## Protein content of human erythrocyte ghosts from fresh donor blood

Ghosts are red cell membranes left after hypotonic lysis releases most of the hemoglobin, followed by repeated washing. Here they were made from freshly processed donor red cells as the first step towards erythrocyte membrane vesicles.

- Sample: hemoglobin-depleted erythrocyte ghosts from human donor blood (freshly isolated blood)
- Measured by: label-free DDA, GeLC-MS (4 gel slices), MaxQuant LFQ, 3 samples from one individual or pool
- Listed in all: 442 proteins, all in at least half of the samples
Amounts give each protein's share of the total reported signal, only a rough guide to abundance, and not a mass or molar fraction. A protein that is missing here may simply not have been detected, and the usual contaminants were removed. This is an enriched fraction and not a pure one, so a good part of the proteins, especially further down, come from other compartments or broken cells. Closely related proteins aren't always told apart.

- HBB Hemoglobin subunit beta; 330000 ppm
- HBA1 Hemoglobin subunit alpha; 140000 ppm
- SLC4A1 Band 3 anion transport protein; 72000 ppm
- PRDX2 Peroxiredoxin-2; 60000 ppm
- ANK1 Ankyrin-1; 33000 ppm
- GAPDH Glyceraldehyde-3-phosphate dehydrogenase; 32000 ppm
- SPTA1 Spectrin alpha chain, erythrocytic 1; 26000 ppm
- SPTB Spectrin beta chain, erythrocytic; 25000 ppm
- ACTB Actin, cytoplasmic 1; 24000 ppm
- SLC2A1 Solute carrier family 2, facilitated glucose transporter member 1; 21000 ppm
- EPB41 Protein 4.1; 14000 ppm
- HBD Hemoglobin subunit delta; 11000 ppm
- STOM Stomatin; 9900 ppm
- EPB42 Protein 4.2; 8600 ppm
- GYPA Glycophorin-A; 6900 ppm
- ALDOA Fructose-bisphosphate aldolase A; 6600 ppm
- CAT Catalase; 6000 ppm
- TPM3 Tropomyosin alpha-3 chain; 5500 ppm
- GYPC Glycophorin-C; 4600 ppm
- RHCE/RHD Blood group Rh(CE) polypeptide; 4300 ppm
- ALAD Delta-aminolevulinic acid dehydratase; 4200 ppm
- ALDOC Fructose-bisphosphate aldolase C; 3600 ppm
- MPP1 55 kDa erythrocyte membrane protein; 3100 ppm
- RHAG Ammonium transporter Rh type A; 3000 ppm
- CA1 Carbonic anhydrase 1; 2900 ppm
- CD47 Leukocyte surface antigen CD47; 2600 ppm
- TMOD1 Tropomodulin-1; 2500 ppm
- PRDX1 Peroxiredoxin-1; 2400 ppm
- VCP Transitional endoplasmic reticulum ATPase; 2300 ppm
- CD59 CD59 glycoprotein; 2000 ppm
- ADD2 Beta-adducin; 2000 ppm
- ADD1 Alpha-adducin; 2000 ppm
- UBA52/RPS27A/UBB/… Ubiquitin-ribosomal protein eL40 fusion protein; 1800 ppm
- DMTN Dematin; 1700 ppm
- SLC4A2 Anion exchange protein 2; 1400 ppm
- PSMA4 Proteasome subunit alpha type-4; 1400 ppm
- PSMA1 Proteasome subunit alpha type-1; 1300 ppm
- PSMA6 Proteasome subunit alpha type-6; 1300 ppm
- ST13/ST13P5/ST13P4 Hsc70-interacting protein; 1300 ppm
- CA2 Carbonic anhydrase 2; 1300 ppm
- PSMA5 Proteasome subunit alpha type-5; 1300 ppm
- GLIPR2 Golgi-associated plant pathogenesis-related protein 1; 1300 ppm
- ALDH1A1 Aldehyde dehydrogenase 1A1; 1200 ppm
- APEH Acylamino-acid-releasing enzyme; 1200 ppm
- ANK3/ANK2 Ankyrin-3; 1200 ppm, detected in 2 of 3
- FLOT2 Flotillin-2; 1200 ppm
- HSPA8 Heat shock cognate 71 kDa protein; 1100 ppm
- PSMA7 Proteasome subunit alpha type-7; 1100 ppm
- DEFA3/DEFA1 Neutrophil defensin 3; 1000 ppm
- AQP1 Aquaporin-1; 1000 ppm
- MPO Myeloperoxidase; 1000 ppm
- PSMB6 Proteasome subunit beta type-6; 1000 ppm
- PSMA3 Proteasome subunit alpha type-3; 1000 ppm
- RAC1/RAC3 Ras-related C3 botulinum toxin substrate 1; 930 ppm
- HBG2 Hemoglobin subunit gamma-2; 830 ppm
- ARG1 Arginase-1; 820 ppm
- HSP90AA1 Heat shock protein HSP 90-alpha; 810 ppm
- IGLC2/IGLC3/IGLC6 Immunoglobulin lambda constant 2; 810 ppm
- TRIM41 E3 ubiquitin-protein ligase TRIM41; 800 ppm
- GMFB Glia maturation factor beta; 770 ppm
- PSMB5 Proteasome subunit beta type-5; 750 ppm
- YWHAZ 14-3-3 protein zeta/delta; 720 ppm
- YWHAE 14-3-3 protein epsilon; 710 ppm
- PSMA2 Proteasome subunit alpha type-2; 710 ppm
- PSMB4 Proteasome subunit beta type-4; 710 ppm
- SLC14A1 Urea transporter 1; 690 ppm
- LGALS3 Galectin-3; 690 ppm
- PSME2 Proteasome activator complex subunit 2; 680 ppm
- ABCB6 ATP-binding cassette sub-family B member 6; 660 ppm
- ABCC1 Multidrug resistance-associated protein 1; 650 ppm
- RAP2B Ras-related protein Rap-2b; 640 ppm
- CTSG Cathepsin G; 640 ppm
- PIP4K2A Phosphatidylinositol 5-phosphate 4-kinase type-2 alpha; 610 ppm
- FLOT1 Flotillin-1; 610 ppm
- BSG Basigin; 590 ppm
- PSMB3 Proteasome subunit beta type-3; 590 ppm
- DERA Deoxyribose-phosphate aldolase; 580 ppm
- CLTC Clathrin heavy chain 1; 580 ppm
- CD44 CD44 antigen; 570 ppm
- LDHB L-lactate dehydrogenase B chain; 550 ppm
- ELANE Neutrophil elastase; 550 ppm
- BCAM Basal cell adhesion molecule; 530 ppm
- AGO2 Protein argonaute-2; 530 ppm
- PSME1 Proteasome activator complex subunit 1; 530 ppm
- PSMB1 Proteasome subunit beta type-1; 500 ppm
- SH3BGRL Adapter SH3BGRL; 490 ppm
- BLVRB Flavin reductase (NADPH); 490 ppm
- CYB5R3 NADH-cytochrome b5 reductase 3; 470 ppm
- AZU1 Azurocidin; 470 ppm
- RNASE3 Eosinophil cationic protein; 460 ppm, detected in 2 of 3
- DST Dystonin; 430 ppm
- TPM1 Tropomyosin alpha-1 chain; 430 ppm
- HSPA5 Endoplasmic reticulum chaperone BiP; 430 ppm
- ACLY ATP-citrate synthase; 430 ppm
- EVC2 Limbin; 420 ppm
- CCT6A T-complex protein 1 subunit zeta; 420 ppm
- IGHG2 Immunoglobulin heavy constant gamma 2; 410 ppm
- RAP1A Ras-related protein Rap-1A; 400 ppm
- CCT4 T-complex protein 1 subunit delta; 400 ppm
- UBA1 Ubiquitin-like modifier-activating enzyme 1; 390 ppm
- KEL Kell blood group glycoprotein; 390 ppm
- EPX Eosinophil peroxidase; 380 ppm
- PSMD4 26S proteasome non-ATPase regulatory subunit 4; 360 ppm, detected in 2 of 3
- GNAS Guanine nucleotide-binding protein G(s) subunit alpha isoforms XLas; 360 ppm
- CCT7 T-complex protein 1 subunit eta; 350 ppm, detected in 2 of 3
- MSN Moesin; 350 ppm
- CCT8 T-complex protein 1 subunit theta; 340 ppm
- P4HB Protein disulfide-isomerase; 320 ppm
- PSMC5 26S proteasome regulatory subunit 8; 320 ppm
- HSP90AB1 Heat shock protein HSP 90-beta; 310 ppm
- PDIA3 Protein disulfide-isomerase A3; 310 ppm
- PSMD11 26S proteasome non-ATPase regulatory subunit 11; 300 ppm
- ENDOD1 Endonuclease domain-containing 1 protein; 300 ppm
- ALDH16A1 Aldehyde dehydrogenase family 16 member A1; 300 ppm
- TPM2 Tropomyosin beta chain; 300 ppm
- CNP 2',3'-cyclic-nucleotide 3'-phosphodiesterase; 300 ppm
- PRTN3 Myeloblastin; 300 ppm
- GNB2 Guanine nucleotide-binding protein G(I)/G(S)/G(T) subunit beta-2; 290 ppm
- BPGM Bisphosphoglycerate mutase; 290 ppm
- GNB1 Guanine nucleotide-binding protein G(I)/G(S)/G(T) subunit beta-1; 280 ppm
- DDI2 Protein DDI1 homolog 2; 280 ppm
- BID BH3-interacting domain death agonist; 270 ppm
- RALA/RALB Ras-related protein Ral-A; 270 ppm
- CD55 Complement decay-accelerating factor; 270 ppm
- CCT2 T-complex protein 1 subunit beta; 270 ppm
- IGKV2-30/IGKV2D-30 Immunoglobulin kappa variable 2-30; 260 ppm
- PSMD12 26S proteasome non-ATPase regulatory subunit 12; 250 ppm
- PPIB Peptidyl-prolyl cis-trans isomerase B; 250 ppm
- PITHD1 PITH domain-containing protein 1; 250 ppm
- TALDO1 Transaldolase; 240 ppm
- SH3BGRL2 SH3 domain-binding glutamic acid-rich-like protein 2; 240 ppm
- ADSL Adenylosuccinate lyase; 230 ppm
- CAPZA1 F-actin-capping protein subunit alpha-1; 230 ppm
- RAB39A/RAB6B/RAB6A Ras-related protein Rab-39A; 230 ppm
- IGKV3-20/IGKV3D-20 Immunoglobulin kappa variable 3-20; 230 ppm
- PSMD2 26S proteasome non-ATPase regulatory subunit 2; 230 ppm
- SGTA Small glutamine-rich tetratricopeptide repeat-containing protein alpha; 220 ppm
- PRG3 Proteoglycan 3; 220 ppm
- HBG1 Hemoglobin subunit gamma-1; 210 ppm
- ERP29 Endoplasmic reticulum resident protein 29; 200 ppm
- MYH9 Myosin-9; 200 ppm
- SEC22B Vesicle-trafficking protein SEC22b; 200 ppm, detected in 2 of 3
- PSMB2 Proteasome subunit beta type-2; 200 ppm
- PAICS Bifunctional phosphoribosylaminoimidazole carboxylase/phosphoribosylaminoimidazole succinocarboxamide synthetase; 200 ppm
- HSPA4 Heat shock 70 kDa protein 4; 190 ppm
- CAPN1 Calpain-1 catalytic subunit; 180 ppm
- PSMD13 26S proteasome non-ATPase regulatory subunit 13; 180 ppm
- RAB8A/RAB13 Ras-related protein Rab-8A; 180 ppm
- HSP90B1 Endoplasmin; 180 ppm
- ERMAP Erythroid membrane-associated protein; 170 ppm
- ATIC Bifunctional purine biosynthesis protein ATIC; 170 ppm
- AHCY Adenosylhomocysteinase; 170 ppm
- UGP2 UTP--glucose-1-phosphate uridylyltransferase; 170 ppm
- S100A8 Protein S100-A8; 170 ppm
- RTN3 Reticulon-3; 160 ppm
- PNP Purine nucleoside phosphorylase; 160 ppm
- PLSCR4 Phospholipid scramblase 4; 150 ppm
- RPGRIP1L Protein fantom; 150 ppm
- CALR Calreticulin; 150 ppm
- MTHFD1 C-1-tetrahydrofolate synthase, cytoplasmic; 150 ppm
- PSMC3 26S proteasome regulatory subunit 6A; 150 ppm
- CCT3 T-complex protein 1 subunit gamma; 150 ppm
- GFUS GDP-L-fucose synthase; 150 ppm
- BLMH Bleomycin hydrolase; 140 ppm
- SPTAN1 Spectrin alpha chain, non-erythrocytic 1; 140 ppm
- CD58 Lymphocyte function-associated antigen 3; 140 ppm
- GNAQ Guanine nucleotide-binding protein G(q) subunit alpha; 140 ppm
- PSMB7 Proteasome subunit beta type-7; 140 ppm
- IGKV3-15/IGKV3D-15/IGKV3D-7 Immunoglobulin kappa variable 3-15; 130 ppm
- SORD Sorbitol dehydrogenase; 130 ppm
- CAND1 Cullin-associated NEDD8-dissociated protein 1; 130 ppm
- RUVBL1 RuvB-like 1; 130 ppm
- PSMD7 26S proteasome non-ATPase regulatory subunit 7; 130 ppm
- ATP2B4 Plasma membrane calcium-transporting ATPase 4; 130 ppm
- PSMC4 26S proteasome regulatory subunit 6B; 130 ppm
- COPS4 COP9 signalosome complex subunit 4; 130 ppm
- COPS8 COP9 signalosome complex subunit 8; 130 ppm, detected in 2 of 3
- RP2 Protein XRP2; 120 ppm
- CAPZB F-actin-capping protein subunit beta; 120 ppm
- NRAS GTPase NRas; 120 ppm
- TCP1 T-complex protein 1 subunit alpha; 120 ppm
- GLRX3 Glutaredoxin-3; 120 ppm
- GPS1 COP9 signalosome complex subunit 1; 120 ppm
- CAMP Cathelicidin antimicrobial peptide; 120 ppm
- USP15 Ubiquitin carboxyl-terminal hydrolase 15; 120 ppm
- PPP2R1A Serine/threonine-protein phosphatase 2A 65 kDa regulatory subunit A alpha isoform; 110 ppm
- CSNK1A1 Casein kinase I isoform alpha; 110 ppm
- RAB5B Ras-related protein Rab-5B; 110 ppm
- SLC29A1 Equilibrative nucleoside transporter 1; 110 ppm
- PGRMC2 Membrane-associated progesterone receptor component 2; 110 ppm, detected in 2 of 3
- PSMD8 26S proteasome non-ATPase regulatory subunit 8; 110 ppm
- PSMC6 26S proteasome regulatory subunit 10B; 110 ppm
- VAPA Vesicle-associated membrane protein-associated protein A; 110 ppm, detected in 2 of 3
- DPP3 Dipeptidyl peptidase 3; 110 ppm
- SEMA7A Semaphorin-7A; 110 ppm
- YWHAB 14-3-3 protein beta/alpha; 110 ppm
- GNAI3 Guanine nucleotide-binding protein G(i) subunit alpha-3; 110 ppm
- RNASE2 Non-secretory ribonuclease; 110 ppm
- AP2B1/AP1B1 AP-2 complex subunit beta; 100 ppm
- NME1 Nucleoside diphosphate kinase A; 100 ppm
- CISD2 CDGSH iron-sulfur domain-containing protein 2; 100 ppm
- S100A6 Protein S100-A6; 100 ppm
- AP2A1 AP-2 complex subunit alpha-1; 100 ppm
- ART4 Ecto-ADP-ribosyltransferase 4; 100 ppm
- PURA Transcriptional activator protein Pur-alpha; 100 ppm
- PRKAR1A cAMP-dependent protein kinase type I-alpha regulatory subunit; 100 ppm
- ACHE Acetylcholinesterase; 100 ppm
- H2BC21/H2BC3/H2BC17/… Histone H2B type 2-E; 100 ppm, detected in 2 of 3
- PRPS1/PRPS2/PRPS1L1 Ribose-phosphate pyrophosphokinase 1; 100 ppm
- PGLYRP1 Peptidoglycan recognition protein 1; 97 ppm, detected in 2 of 3
- RAD23A UV excision repair protein RAD23 homolog A; 96 ppm
- GNAI2 Guanine nucleotide-binding protein G(i) subunit alpha-2; 96 ppm
- COPS2 COP9 signalosome complex subunit 2; 94 ppm
- RUVBL2 RuvB-like 2; 91 ppm
- GSS Glutathione synthetase; 91 ppm
- YWHAG 14-3-3 protein gamma; 90 ppm
- PRDX6 Peroxiredoxin-6; 90 ppm
- TMED10 Transmembrane emp24 domain-containing protein 10; 85 ppm
- CFAP47 Cilia- and flagella-associated protein 47; 85 ppm, detected in 2 of 3
- APOH Beta-2-glycoprotein 1; 82 ppm
- DCTN2 Dynactin subunit 2; 80 ppm
- RNF123 E3 ubiquitin-protein ligase RNF123; 80 ppm
- NIF3L1 NIF3-like protein 1; 79 ppm
- USP5 Ubiquitin carboxyl-terminal hydrolase 5; 78 ppm
- SFN 14-3-3 protein sigma; 78 ppm, detected in 2 of 3
- VIM Vimentin; 77 ppm, detected in 2 of 3
- ERP44 Endoplasmic reticulum resident protein 44; 75 ppm
- EZR Ezrin; 74 ppm
- PFKL ATP-dependent 6-phosphofructokinase, liver type; 73 ppm
- CDC42 Cell division control protein 42 homolog; 73 ppm
- FKBP3 Peptidyl-prolyl cis-trans isomerase FKBP3; 73 ppm
- LANCL1 Glutathione S-transferase LANCL1; 73 ppm
- ACTN4/ACTN1 Alpha-actinin-4; 73 ppm
- TMT1A Thiol S-methyltransferase TMT1A; 72 ppm
- PIEZO1 Piezo-type mechanosensitive ion channel component 1; 72 ppm
- MYL4 Myosin light chain 4; 71 ppm, detected in 2 of 3
- PSMD6 26S proteasome non-ATPase regulatory subunit 6; 69 ppm
- RAB21 Ras-related protein Rab-21; 69 ppm
- ATP6V1A V-type proton ATPase catalytic subunit A; 66 ppm
- MAPRE1 Microtubule-associated protein RP/EB family member 1; 66 ppm, detected in 2 of 3
- COPS6 COP9 signalosome complex subunit 6; 66 ppm
- UROD Uroporphyrinogen decarboxylase; 66 ppm
- PLSCR1 Phospholipid scramblase 1; 66 ppm
- ARHGDIA Rho GDP-dissociation inhibitor 1; 65 ppm
- PSMD3 26S proteasome non-ATPase regulatory subunit 3; 65 ppm
- COPS5 COP9 signalosome complex subunit 5; 65 ppm
- DDB1 DNA damage-binding protein 1; 64 ppm
- CD2AP CD2-associated protein; 63 ppm, detected in 2 of 3
- FH Fumarate hydratase, mitochondrial; 62 ppm
- RAP1B/RAP1BL Ras-related protein Rap-1b; 62 ppm, detected in 2 of 3
- XPO7 Exportin-7; 61 ppm
- VAMP3/VAMP2 Vesicle-associated membrane protein 3; 61 ppm, detected in 2 of 3
- PSMD1 26S proteasome non-ATPase regulatory subunit 1; 61 ppm
- TPP2 Tripeptidyl-peptidase 2; 61 ppm
- SH3BGRL3 SH3 domain-binding glutamic acid-rich-like protein 3; 60 ppm
- PFAS Phosphoribosylformylglycinamidine synthase; 60 ppm, detected in 2 of 3
- MMP9 Matrix metalloproteinase-9; 58 ppm
- UGGT1 UDP-glucose:glycoprotein glucosyltransferase 1; 58 ppm
- PKLR Pyruvate kinase PKLR; 58 ppm
- PRG2 Bone marrow proteoglycan; 58 ppm
- CALM3/CALM2/CALM1 Calmodulin-3; 58 ppm, detected in 2 of 3
- FBXO7 F-box only protein 7; 58 ppm
- FERMT3 Fermitin family homolog 3; 57 ppm, detected in 2 of 3
- NSFL1C NSFL1 cofactor p47; 57 ppm
- SLC40A1 Ferroportin; 57 ppm
- COPS7B COP9 signalosome complex subunit 7b; 57 ppm, detected in 2 of 3
- GAPVD1 GTPase-activating protein and VPS9 domain-containing protein 1; 56 ppm
- PPP2CA/PPP2CB Serine/threonine-protein phosphatase 2A catalytic subunit alpha isoform; 56 ppm, detected in 2 of 3
- CLTA Clathrin light chain A; 55 ppm
- CCT5 T-complex protein 1 subunit epsilon; 55 ppm
- GPX4 Phospholipid hydroperoxide glutathione peroxidase GPX4; 55 ppm, detected in 2 of 3
- ICAM4 Intercellular adhesion molecule 4; 55 ppm
- WDR77 Methylosome protein WDR77; 54 ppm, detected in 2 of 3
- F11R Junctional adhesion molecule A; 54 ppm
- GPX1 Glutathione peroxidase 1; 54 ppm
- CAPNS1 Calpain small subunit 1; 54 ppm
- TMED9 Transmembrane emp24 domain-containing protein 9; 54 ppm, detected in 2 of 3
- CUL1 Cullin-1; 53 ppm
- NCSTN Nicastrin; 53 ppm, detected in 2 of 3
- PDIA6 Protein disulfide-isomerase A6; 53 ppm
- LGALS9/LGALS9C/LGALS9B Galectin-9; 52 ppm, detected in 2 of 3
- LDHA L-lactate dehydrogenase A chain; 52 ppm
- SELENBP1 Methanethiol oxidase; 52 ppm
- IGHM Immunoglobulin heavy constant mu; 51 ppm
- NAPRT Nicotinate phosphoribosyltransferase; 51 ppm
- TSN Translin; 50 ppm
- PPIA Peptidyl-prolyl cis-trans isomerase A; 50 ppm
- GOT1 Aspartate aminotransferase, cytoplasmic; 50 ppm
- TARS1 Threonine--tRNA ligase 1, cytoplasmic; 49 ppm
- PSMC2 26S proteasome regulatory subunit 7; 49 ppm
- PGK1 Phosphoglycerate kinase 1; 48 ppm
- GANAB Neutral alpha-glucosidase AB; 48 ppm
- UBE2O (E3-independent) E2 ubiquitin-conjugating enzyme; 48 ppm
- SH3GLB2 Endophilin-B2; 47 ppm
- STX4 Syntaxin-4; 47 ppm, detected in 2 of 3
- PRPSAP2 Phosphoribosyl pyrophosphate synthase-associated protein 2; 46 ppm
- TMX1 Thioredoxin-related transmembrane protein 1; 46 ppm
- PRKACA/PRKACB cAMP-dependent protein kinase catalytic subunit alpha; 46 ppm
- COPS3 COP9 signalosome complex subunit 3; 46 ppm
- NSF Vesicle-fusing ATPase; 45 ppm
- FN3K Fructosamine-3-kinase; 45 ppm, detected in 2 of 3
- USP14 Ubiquitin carboxyl-terminal hydrolase 14; 45 ppm
- TXNL1 Thioredoxin-like protein 1; 45 ppm
- CR1 Complement receptor type 1; 45 ppm
- NUTF2 Nuclear transport factor 2; 45 ppm, detected in 2 of 3
- PRMT5 Protein arginine N-methyltransferase 5; 44 ppm
- TGM2 Protein-glutamine gamma-glutamyltransferase 2; 44 ppm
- STX7 Syntaxin-7; 44 ppm, detected in 2 of 3
- ADD3 Gamma-adducin; 44 ppm
- GSN Gelsolin; 43 ppm, detected in 2 of 3
- HPRT1 Hypoxanthine-guanine phosphoribosyltransferase; 43 ppm
- PPP6C Serine/threonine-protein phosphatase 6 catalytic subunit; 43 ppm, detected in 2 of 3
- BPI Bactericidal permeability-increasing protein; 43 ppm
- GNA13 Guanine nucleotide-binding protein subunit alpha-13; 43 ppm
- PSMD14 26S proteasome non-ATPase regulatory subunit 14; 43 ppm, detected in 2 of 3
- GMPR GMP reductase 1; 42 ppm
- SLC2A3/SLC2A14 Solute carrier family 2, facilitated glucose transporter member 3; 41 ppm
- EPHX1 Epoxide hydrolase 1; 41 ppm
- HSPB1 Heat shock protein beta-1; 40 ppm, detected in 2 of 3
- USP9X Ubiquitin carboxyl-terminal hydrolase 9X; 40 ppm, detected in 2 of 3
- AKR7A2 Aflatoxin B1 aldehyde reductase member 2; 39 ppm
- RHOA/RHOC Transforming protein RhoA; 39 ppm, detected in 2 of 3
- CANX Calnexin; 38 ppm
- PRDX4 Peroxiredoxin-4; 38 ppm
- STIP1 Stress-induced-phosphoprotein 1; 38 ppm
- MYL6/MYL6B Myosin light polypeptide 6; 38 ppm, detected in 2 of 3
- IGHV3-53/IGHV3-66/IGHV3-30-3/… Immunoglobulin heavy variable 3-53; 38 ppm
- EEF1A1/EEF1A1P5/EEF1A2 Elongation factor 1-alpha 1; 38 ppm
- PSMC1 26S proteasome regulatory subunit 4; 37 ppm, detected in 2 of 3
- IST1 IST1 homolog; 36 ppm, detected in 2 of 3
- MYL12A/MYL12B Myosin regulatory light chain 12A; 36 ppm
- PPP5C Serine/threonine-protein phosphatase 5; 36 ppm, detected in 2 of 3
- IGHV3-7/IGHV3-48/IGHV3-11/… Immunoglobulin heavy variable 3-7; 36 ppm
- PDIA4 Protein disulfide-isomerase A4; 36 ppm
- PRDX3 Thioredoxin-dependent peroxide reductase, mitochondrial; 35 ppm, detected in 2 of 3
- MBLAC2 Acyl-coenzyme A thioesterase MBLAC2; 35 ppm
- TXNDC5 Thioredoxin domain-containing protein 5; 35 ppm
- SKP1 S-phase kinase-associated protein 1; 35 ppm, detected in 2 of 3
- XK Endoplasmic reticulum membrane adapter protein XK; 34 ppm
- PRKCSH Glucosidase 2 subunit beta; 34 ppm
- PA2G4 Proliferation-associated protein 2G4; 33 ppm
- GSR Glutathione reductase, mitochondrial; 33 ppm
- COPS7A COP9 signalosome complex subunit 7a; 32 ppm, detected in 2 of 3
- NCEH1 Neutral cholesterol ester hydrolase 1; 32 ppm
- HSPA1B/HSPA1A Heat shock 70 kDa protein 1B; 32 ppm
- TMEM222 Transmembrane protein 222; 32 ppm
- CARM1 Histone-arginine methyltransferase CARM1; 31 ppm, detected in 2 of 3
- ATP6V1E1 V-type proton ATPase subunit E 1; 31 ppm
- IGLV1-47/IGLV1-44 Immunoglobulin lambda variable 1-47; 31 ppm, detected in 2 of 3
- SCCPDH Saccharopine dehydrogenase-like oxidoreductase; 31 ppm, detected in 2 of 3
- FDPS Farnesyl pyrophosphate synthase; 31 ppm, detected in 2 of 3
- CIB1 Calcium and integrin-binding protein 1; 31 ppm, detected in 2 of 3
- FLNA Filamin-A; 29 ppm, detected in 2 of 3
- LMAN2 Vesicular integral-membrane protein VIP36; 29 ppm
- ESYT2 Extended synaptotagmin-2; 29 ppm, detected in 2 of 3
- HP/HPR Haptoglobin; 28 ppm
- RAB11B/RAB11A Ras-related protein Rab-11B; 27 ppm, detected in 2 of 3
- PSMD5 26S proteasome non-ATPase regulatory subunit 5; 27 ppm
- MNDA Myeloid cell nuclear differentiation antigen; 27 ppm, detected in 2 of 3
- C1QC Complement C1q subcomponent subunit C; 27 ppm
- NAPA Alpha-soluble NSF attachment protein; 27 ppm
- VAPB Vesicle-associated membrane protein-associated protein B/C; 27 ppm
- S100A9 Protein S100-A9; 27 ppm, detected in 2 of 3
- ATP6V0D1 V-type proton ATPase subunit d 1; 26 ppm
- PGD 6-phosphogluconate dehydrogenase, decarboxylating; 26 ppm
- OTUB1 Ubiquitin thioesterase OTUB1; 25 ppm, detected in 2 of 3
- C1QB Complement C1q subcomponent subunit B; 25 ppm
- CAST Calpastatin; 24 ppm
- ATP6V1G1/ATP6V1G2 V-type proton ATPase subunit G 1; 24 ppm, detected in 2 of 3
- SERPINB1 Leukocyte elastase inhibitor; 24 ppm
- GNG5/GNG5B Guanine nucleotide-binding protein G(I)/G(S)/G(O) subunit gamma-5; 24 ppm, detected in 2 of 3
- CRLF3 Cytokine receptor-like factor 3; 23 ppm, detected in 2 of 3
- UBA5 Ubiquitin-like modifier-activating enzyme 5; 23 ppm, detected in 2 of 3
- RNH1 Ribonuclease inhibitor; 23 ppm
- ANXA2/ANXA2P2 Annexin A2; 23 ppm
- TPI1 Triosephosphate isomerase; 23 ppm
- EHD1 EH domain-containing protein 1; 22 ppm, detected in 2 of 3
- PRPSAP1 Phosphoribosyl pyrophosphate synthase-associated protein 1; 22 ppm
- RPIA Ribose-5-phosphate isomerase; 22 ppm, detected in 2 of 3
- GCLC Glutamate--cysteine ligase catalytic subunit; 22 ppm
- ACTR3 Actin-related protein 3; 22 ppm, detected in 2 of 3
- MAT2A S-adenosylmethionine synthase isoform type-2; 21 ppm, detected in 2 of 3
- PCBP1 Poly(rC)-binding protein 1; 21 ppm, detected in 2 of 3
- MDH1 Malate dehydrogenase, cytoplasmic; 21 ppm
- PALS2 Protein PALS2; 20 ppm, detected in 2 of 3
- TXN Thioredoxin; 20 ppm
- CAPN5 Calpain-5; 20 ppm
- KPNB1 Importin subunit beta-1; 20 ppm
- TEP1 Telomerase protein component 1; 19 ppm, detected in 2 of 3
- HAGH Hydroxyacylglutathione hydrolase, mitochondrial; 19 ppm, detected in 2 of 3
- TMBIM1 Protein lifeguard 3; 19 ppm
- GCLM Glutamate--cysteine ligase regulatory subunit; 19 ppm, detected in 2 of 3
- DNAJB4 DnaJ homolog subfamily B member 4; 18 ppm, detected in 2 of 3
- FGB Fibrinogen beta chain; 18 ppm
- STXBP3 Syntaxin-binding protein 3; 17 ppm, detected in 2 of 3
- SRI Sorcin; 16 ppm
- SACM1L Phosphatidylinositol-3-phosphatase SAC1; 16 ppm, detected in 2 of 3
- UBAC1 Ubiquitin-associated domain-containing protein 1; 16 ppm
- FABP5 Fatty acid-binding protein 5; 15 ppm
- TUBB4B/TUBB4A Tubulin beta-4B chain; 15 ppm, detected in 2 of 3
- UCHL5 Ubiquitin carboxyl-terminal hydrolase isozyme L5; 15 ppm, detected in 2 of 3
- RANBP1 Ran-specific GTPase-activating protein; 15 ppm, detected in 2 of 3
- ITGAM Integrin alpha-M; 14 ppm, detected in 2 of 3
- PGAM1 Phosphoglycerate mutase 1; 14 ppm
- PPP1R7 Protein phosphatase 1 regulatory subunit 7; 13 ppm
- CAP1 Adenylyl cyclase-associated protein 1; 12 ppm
- SERPINC1 Antithrombin-III; 12 ppm, detected in 2 of 3
- TUBA1B/TUBA1C/TUBA1A/… Tubulin alpha-1B chain; 12 ppm, detected in 2 of 3
- HNRNPR Heterogeneous nuclear ribonucleoprotein R; 12 ppm, detected in 2 of 3
- PFDN2 Prefoldin subunit 2; 11 ppm, detected in 2 of 3
- LCP1 Plastin-2; 11 ppm
- GSTO1 Glutathione S-transferase omega-1; 11 ppm
- TF Serotransferrin; 10 ppm
- HBZ Hemoglobin subunit zeta; 10 ppm, detected in 2 of 3
- SNCA Alpha-synuclein; 9.9 ppm
- UBE2N/UBE2NL Ubiquitin-conjugating enzyme E2 N; 9.6 ppm, detected in 2 of 3
- ATP1A1/ATP1A3/ATP1A2 Sodium/potassium-transporting ATPase subunit alpha-1; 9.6 ppm, detected in 2 of 3
- FGA Fibrinogen alpha chain; 9.2 ppm
- PCMT1 Protein-L-isoaspartate(D-aspartate) O-methyltransferase; 8.9 ppm, detected in 2 of 3
- ENO2 Gamma-enolase; 8.8 ppm, detected in 2 of 3
- FGG Fibrinogen gamma chain; 8.3 ppm, detected in 2 of 3
- RAB2B/RAB2A Ras-related protein Rab-2B; 8.2 ppm, detected in 2 of 3
- GDI2 Rab GDP dissociation inhibitor beta; 7.6 ppm
- DHRS11 Dehydrogenase/reductase SDR family member 11; 7.3 ppm, detected in 2 of 3
- PSMD9 26S proteasome non-ATPase regulatory subunit 9; 7.2 ppm, detected in 2 of 3
- WBP2 WW domain-binding protein 2; 5.5 ppm, detected in 2 of 3
- BLVRA Biliverdin reductase A; 5.3 ppm
- ESD S-formylglutathione hydrolase; 5.1 ppm
- RAN GTP-binding nuclear protein Ran; 5.1 ppm
- PARK7 Parkinson disease protein 7; 4.7 ppm
- S100A4 Protein S100-A4; 4.3 ppm, detected in 2 of 3
- NME2/NME2P1 Nucleoside diphosphate kinase B; 4.2 ppm, detected in 2 of 3
- SOD1 Superoxide dismutase [Cu-Zn]; 4 ppm
- GLRX Glutaredoxin-1; 3.4 ppm, detected in 2 of 3
- UBE2V1 Ubiquitin-conjugating enzyme E2 variant 1; 2.9 ppm, detected in 2 of 3
- CCS Copper chaperone for superoxide dismutase; 2.8 ppm
- APRT Adenine phosphoribosyltransferase; 2.6 ppm, detected in 2 of 3
- CFL1 Cofilin-1; 2.2 ppm
- SERPINA1 Alpha-1-antitrypsin; 1.4 ppm, detected in 2 of 3
- ENO1 Alpha-enolase; 1.4 ppm
- CA3 Carbonic anhydrase 3; 1.3 ppm, detected in 2 of 3
- APOA1 Apolipoprotein A-I; 0.53 ppm

Band 3, ankyrin-1, spectrins, protein 4.1 and 4.2, stomatin and the glucose transporter GLUT1 rank high, reflecting the membrane and its underlying skeleton, though hemoglobin is still the most abundant protein after lysis. Histones, lactotransferrin and lysozyme point to some carryover of white blood cells, and immunoglobulins to bound plasma proteins.